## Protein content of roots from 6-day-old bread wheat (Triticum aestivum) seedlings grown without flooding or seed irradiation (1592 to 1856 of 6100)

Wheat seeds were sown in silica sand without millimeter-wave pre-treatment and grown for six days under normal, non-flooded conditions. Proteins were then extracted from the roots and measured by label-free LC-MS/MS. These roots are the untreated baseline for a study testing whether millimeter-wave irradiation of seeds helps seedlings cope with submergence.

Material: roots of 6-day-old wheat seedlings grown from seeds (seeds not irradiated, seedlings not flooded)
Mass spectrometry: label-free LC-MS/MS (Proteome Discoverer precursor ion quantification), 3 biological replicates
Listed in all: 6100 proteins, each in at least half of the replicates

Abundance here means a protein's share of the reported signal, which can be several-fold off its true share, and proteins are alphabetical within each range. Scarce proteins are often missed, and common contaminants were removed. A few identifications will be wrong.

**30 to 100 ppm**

| gene | description |
| --- | --- |
| A0A341ZKV6 | Pept_C1 domain-containing protein |
| A0A3B5XZC6 | Nascent polypeptide-associated complex subunit beta |
| A0A3B5YRZ6 | Mannan endo-1,4-beta-mannosidase |
| A0A3B5Z0A0 | Uncharacterized protein |
| A0A3B5Z3X9 | VIP1 protein |
| A0A3B5ZYA9 | Uncharacterized protein |
| A0A3B6AR02 | L-ascorbate peroxidase |
| A0A3B6B2J6 | hydroxycinnamoyl-CoA:5-hydroxyanthranilate N-hydroxycinnamoyltransferase |
| A0A3B6B5J2 | protein-disulfide reductase |
| A0A3B6C1S4 | CSD domain-containing protein |
| A0A3B6DB70 | EF1_GNE domain-containing protein |
| A0A3B6ELD8 | FCP1 homology domain-containing protein |
| A0A3B6GW12 | Glycerophosphodiester phosphodiesterase |
| A0A3B6KEY4 | Uncharacterized protein |
| A0A3B6KN44 | LysM domain-containing protein |
| A0A3B6LMM2 | Uncharacterized protein |
| A0A3B6NKH5 | RNA helicase |
| A0A3B6PR48 | Transmembrane 9 superfamily member |
| A0A3B6QMZ5 | CYTOSOL_AP domain-containing protein |
| A0A3B6RFD2 | Acyl carrier protein |
| A0A3B6RLZ4 | Protein transport protein Sec61 subunit gamma |
| A0A3B6TB89 | BAG domain-containing protein |
| A0A3B6TSB0 | Transmembrane 9 superfamily member |
| A0A481S258 | Aspergillus nuclease S(1) |
| ASN3 | Asparagine synthetase [glutamine-hydrolyzing] |
| CAMPLR22A2D_LOCUS1297 | Genome assembly, chromosome: II |
| CAMPLR22A2D_LOCUS1463 | Genome assembly, chromosome: II |
| CAMPLR22A2D_LOCUS1819 | RuvB-like helicase |
| CAMPLR22A2D_LOCUS2138 | Genome assembly, chromosome: II |
| CAMPLR22A2D_LOCUS2984 | Genome assembly, chromosome: II |
| CAMPLR22A2D_LOCUS3046 | Genome assembly, chromosome: II |
| CAMPLR22A2D_LOCUS3496 | Mitochondrial pyruvate carrier |
| CAMPLR22A2D_LOCUS3525 | Endoglucanase |
| CAMPLR22A2D_LOCUS3606 | Genome assembly, chromosome: II |
| CAMPLR22A2D_LOCUS3706 | Genome assembly, chromosome: II |
| CAMPLR22A2D_LOCUS3809 | Genome assembly, chromosome: II |
| CAMPLR22A2D_LOCUS633 | Genome assembly, chromosome: II |
| cla30 | Putative In2.1 protein |
| FBA13 | Fructose-bisphosphate aldolase |
| FBA18 | Fructose-bisphosphate aldolase |
| GRP | Cold shock domain protein 2 |
| gstu2 | Glutathione transferase |
| hir4 | Hypersensitive induced response protein 4 |
| LOC100037548 | SERPIN domain-containing protein |
| LOC100037646 | Glutathione transferase |
| LOC100049031 | W2 domain-containing protein |
| LOC100049051 | Folylpolyglutamate synthase |
| LOC100146091 | V-type proton ATPase proteolipid subunit |
| LOC101290581 | MDR-like ABC transporter |
| LOC101664700 | Uncharacterized protein |
| LOC123042902 | Peroxidase |
| LOC123044653 | Thioredoxin domain-containing protein |
| LOC123044668 | Gln-synt_C domain-containing protein |
| LOC123044893 | DNA (cytosine-5)-methyltransferase |
| LOC123045945 | Uncharacterized protein |
| LOC123046093 | Uncharacterized protein |
| LOC123046441 | Uncharacterized protein |
| LOC123051253 | Microsomal prostaglandin E synthase 2 |
| LOC123053904 | Uncharacterized protein |
| LOC123060184 | EXPERA domain-containing protein |
| LOC123061109 | Glucosidase 2 subunit beta |
| LOC123061501 | Aldo_ket_red domain-containing protein |
| LOC123061720 | 60S ribosomal protein L18a |
| LOC123061763 | Ribosomal_L28e domain-containing protein |
| LOC123063062 | Methanethiol oxidase |
| LOC123063293 | AICAR transformylase |
| LOC123063658 | Cytochrome b5 heme-binding domain-containing protein |
| LOC123068748 | Inosine/uridine-preferring nucleoside hydrolase domain-containing protein |
| LOC123069030 | Aminotran_1_2 domain-containing protein |
| LOC123069359 | PNP_UDP_1 domain-containing protein |
| LOC123069454 | Leucyl-tRNA synthetase |
| LOC123069709 | PCI domain-containing protein |
| LOC123069721 | Cas1_AcylT domain-containing protein |
| LOC123069953 | Aminotran_5 domain-containing protein |
| LOC123070096 | N-acetyltransferase domain-containing protein |
| LOC123070176 | Beta-adaptin-like protein |
| LOC123070790 | Uncharacterized protein |
| LOC123072574 | glycerol-1-phosphatase |
| LOC123072608 | Eukaryotic translation initiation factor 3 subunit M |
| LOC123076911 | Peptidase A1 domain-containing protein |
| LOC123076932 | RuvB-like helicase |
| LOC123077015 | Uncharacterized protein |
| LOC123077561 | Ubiquitin carboxyl-terminal hydrolase |
| LOC123078014 | Isocitrate dehydrogenase |
| LOC123078606 | Neutral ceramidase |
| LOC123079095 | Glycosyltransferase |
| LOC123079184 | 3-hydroxyisobutyryl-CoA hydrolase |
| LOC123079572 | Protein kinase domain-containing protein |
| LOC123079982 | Vps53_N domain-containing protein |
| LOC123079995 | Structural maintenance of chromosomes protein |
| LOC123080844 | Glucan endo-1,3-beta-D-glucosidase |
| LOC123084183 | acetylserotonin O-methyltransferase |
| LOC123084904 | Uncharacterized protein |
| LOC123085050 | CCT-beta |
| LOC123085314 | CTLH domain-containing protein |
| LOC123085576 | Asparagine synthetase [glutamine-hydrolyzing] |
| LOC123085921 | Hexosyltransferase |
| LOC123087337 | Zeamatin-like protein |
| LOC123087573 | PCI domain-containing protein |
| LOC123087934 | Proteasome subunit beta |
| LOC123088310 | Uncharacterized protein |
| LOC123090542 | Pyr_redox_2 domain-containing protein |
| LOC123090621 | LRRcap domain-containing protein |
| LOC123090889 | 3,4-dihydroxy-2-butanone kinase |
| LOC123091102 | O-methyltransferase ZRP4 |
| LOC123091594 | RNA helicase |
| LOC123091712 | E1 ubiquitin-activating enzyme |
| LOC123091875 | AAI domain-containing protein |
| LOC123092178 | K Homology domain-containing protein |
| LOC123092252 | Ricin B-type lectin domain-containing protein |
| LOC123095647 | PH domain-containing protein |
| LOC123095733 | Tetratricopeptide repeat protein 38 |
| LOC123095847 | Glutathione S-transferase 3, mitochondrial |
| LOC123096817 | Importin N-terminal domain-containing protein |
| LOC123097829 | Hydroxyisourate hydrolase |
| LOC123097960 | Uncharacterized protein |
| LOC123098374 | Uncharacterized protein |
| LOC123098471 | RNA helicase |
| LOC123098648 | Tubulin--tyrosine ligase-like protein 12 SET-like domain-containing protein |
| LOC123099110 | Cytochrome P450 73A33 |
| LOC123100110 | Peroxidase |
| LOC123102084 | MBD6-5AS |
| LOC123102836 | L-ascorbate peroxidase |
| LOC123102902 | Dihydrolipoamide acetyltransferase component of pyruvate dehydrogenase complex |
| LOC123103012 | Uncharacterized protein |
| LOC123103076 | Ecm29 proteasome adaptor and scaffold |
| LOC123103451 | TPT domain-containing protein |
| LOC123103489 | Phosphoenolpyruvate carboxylase |
| LOC123103948 | Aminotran_1_2 domain-containing protein |
| LOC123103989 | Protein transport protein SEC23 |
| LOC123104209 | Serine/threonine-protein phosphatase |
| LOC123104309 | PfkB domain-containing protein |
| LOC123104772 | Signal peptidase complex subunit 3 |
| LOC123105429 | Diphosphomevalonate decarboxylase |
| LOC123106491 | Uncharacterized protein |
| LOC123110114 | Phosphopyruvate hydratase |
| LOC123111963 | Phenylalanine--tRNA ligase |
| LOC123112276 | SAM_MT_RSMB_NOP domain-containing protein |
| LOC123112528 | Peptidylprolyl isomerase |
| LOC123113251 | Lipoxygenase |
| LOC123113458 | Cytochrome c oxidase subunit 6a, mitochondrial |
| LOC123113980 | ADF-H domain-containing protein |
| LOC123114200 | Ammonium transporter |
| LOC123114355 | PCI domain-containing protein |
| LOC123119133 | Amino_oxidase domain-containing protein |
| LOC123119812 | Golgin candidate 6 |
| LOC123119829 | Acyl carrier protein |
| LOC123120420 | Homoserine dehydrogenase |
| LOC123121110 | TPT domain-containing protein |
| LOC123121455 | Annexin |
| LOC123121705 | Protein disulfide-isomerase |
| LOC123122052 | CN hydrolase domain-containing protein |
| LOC123122098 | MORF/ORRM1/DAG-like MORF domain-containing protein |
| LOC123122570 | Actin-related protein 4 |
| LOC123123313 | Uncharacterized protein |
| LOC123123327 | Squalene synthase |
| LOC123123802 | Component of oligomeric Golgi complex 2 |
| LOC123123862 | Uncharacterized protein |
| LOC123125588 | Peroxidase |
| LOC123125876 | J domain-containing protein |
| LOC123127293 | Aminopeptidase |
| LOC123127675 | Proline dehydrogenase |
| LOC123127794 | Tudor domain-containing protein |
| LOC123128123 | Ornithine carbamoyltransferase |
| LOC123128335 | Annexin |
| LOC123128436 | Serine hydroxymethyltransferase |
| LOC123129049 | T-complex protein 1 subunit zeta |
| LOC123129216 | Homoserine kinase |
| LOC123131598 | AAA+ ATPase domain-containing protein |
| LOC123132176 | Aha1_N domain-containing protein |
| LOC123132460 | Proteasome subunit beta |
| LOC123136417 | MPN domain-containing protein |
| LOC123137445 | PPR_long domain-containing protein |
| LOC123137460 | NADH-cytochrome b5 reductase |
| LOC123138306 | Peptidylprolyl isomerase |
| LOC123138446 | Peptide-methionine (R)-S-oxide reductase |
| LOC123139390 | AP-1 complex subunit gamma |
| LOC123139532 | DNA (cytosine-5-)-methyltransferase |
| LOC123139921 | Fibrillarin |
| LOC123139980 | Methyltransf_2 domain-containing protein |
| LOC123140508 | Dolichyl-diphosphooligosaccharide--protein glycotransferase |
| LOC123143120 | Suppressor of forked domain-containing protein |
| LOC123143347 | Ribose-5-phosphate isomerase |
| LOC123143776 | Glycosyltransferase |
| LOC123144447 | 40S ribosomal protein S24 |
| LOC123144471 | K Homology domain-containing protein |
| LOC123144536 | Phosphoenolpyruvate carboxylase |
| LOC123145027 | S-adenosylmethionine synthase |
| LOC123145447 | PLAT domain-containing protein |
| LOC123145709 | Ferredoxin--nitrite reductase, chloroplastic |
| LOC123147211 | NADH dehydrogenase [ubiquinone] iron-sulfur protein 6, mitochondrial |
| LOC123147441 | Tryptophan synthase |
| LOC123147861 | Saposin B-type domain-containing protein |
| LOC123148165 | heme oxygenase (biliverdin-producing) |
| LOC123148621 | L-arabinokinase |
| LOC123149679 | Protein MEMO1 |
| LOC123149975 | GRAM domain-containing protein |
| LOC123151655 | Peptidylprolyl isomerase |
| LOC123152132 | Peptidyl-prolyl cis-trans isomerase |
| LOC123152260 | DUF7725 domain-containing protein |
| LOC123152343 | 3'(2'),5'-bisphosphate nucleotidase |
| LOC123154214 | ADP-ribosylation factor 3 |
| LOC123154588 | Peroxidase |
| LOC123157112 | Protein-serine/threonine phosphatase |
| LOC123158749 | CS domain-containing protein |
| LOC123159620 | 60S ribosomal protein L31 |
| LOC123160258 | NADH dehydrogenase [ubiquinone] iron-sulfur protein 5 |
| LOC123163110 | O-methyltransferase domain-containing protein |
| LOC123164143 | Acyl-coenzyme A oxidase |
| LOC123164144 | Thioredoxin domain-containing protein |
| LOC123165204 | Ubiquitin-like modifier-activating enzyme 5 |
| LOC123165963 | DOMON domain-containing protein |
| LOC123166762 | Enhancer of mRNA-decapping protein 4 WD40 repeat region domain-containing protein |
| LOC123167546 | O-methyltransferase domain-containing protein |
| LOC123167675 | Peroxidase |
| LOC123168498 | Abhydrolase_3 domain-containing protein |
| LOC123169443 | glutathione transferase |
| LOC123169708 | Component of oligomeric Golgi complex 3 |
| LOC123178953 | Uncharacterized protein |
| LOC123180076 | E3 UFM1-protein ligase 1 homolog |
| LOC123180339 | Protein kinase domain-containing protein |
| LOC123180971 | Chaperonin CPN60-2, mitochondrial |
| LOC123181137 | Prefoldin subunit 5 |
| LOC123181302 | Serine protease EDA2 |
| LOC123181403 | Glutathione S-transferase |
| LOC123182094 | Phospholipase A1 |
| LOC123182679 | Phosphotransferase |
| LOC123182958 | Nop domain-containing protein |
| LOC123183089 | GB1/RHD3-type G domain-containing protein |
| LOC123183289 | WHy domain-containing protein |
| LOC123183298 | Mitochondrial carrier protein |
| LOC123183330 | Uncharacterized protein |
| LOC123188631 | Pyruvate kinase |
| LOC123190070 | Sucrose synthase |
| LOC123190099 | Cyclic nucleotide-binding domain-containing protein |
| LOC123190260 | alpha-1,2-Mannosidase |
| LOC123190461 | SIT4 phosphatase-associated family protein |
| LOC123190858 | MICOS complex subunit MIC60 |
| LOC123190979 | DJ-1/PfpI domain-containing protein |
| LOC123191025 | Dolichyl-diphosphooligosaccharide--protein glycotransferase |
| LOC123191067 | Clathrin light chain |
| LOC123191163 | Peroxidase |
| LOC542862 | Alpha-glucan phosphorylase, H isozyme |
| LOC543377 | Pyr_redox_2 domain-containing protein |
| LOC543390 | Sucrose synthase |
| LOC778398 | Aspartic proteinase |
| MT-CYB | Cytochrome b |
| ND4 | NADH-ubiquinone oxidoreductase chain 4 |
| PIP2-2 | Plasma membrane intrinsic protein 2-2 |
| Prx111-L | Peroxidase |
| Q5UHH8 | 0.19 dimeric alpha-amylase inhibitor |
| S85 | Blue copper-binding protein homolog |
| TaALAD1d | Delta-aminolevulinic acid dehydratase |
| TRAES_3BF009600020CFD_c1 | NAD(P)H dehydrogenase (quinone) |
| TRAES_3BF010800080CFD_c1 | Serine C-palmitoyltransferase |
| TRAES_3BF019300180CFD_c1 | Uricase |
| TRAES_3BF030100060CFD_c1 | EF-hand domain-containing protein |
| TRAES_3BF048200040CFD_c1 | Phospholipase D |
| TRAES_3BF060600140CFD_c1 | Uncharacterized protein |
| TRAES_3BF078000040CFD_c1 | PfkB domain-containing protein |
| TRAES_3BF082600110CFD_c1 | Ubiquitin-fold modifier 1 |
| TRAES_3BF086900030CFD_c1 | Uncharacterized protein |
| TRAES_3BF098400070CFD_c1 | LigB domain-containing protein |
| TRAES_3BF151900080CFD_c1 | (bread wheat) hypothetical protein |
| XTH | Probable xyloglucan endotransglucosylase/hydrolase |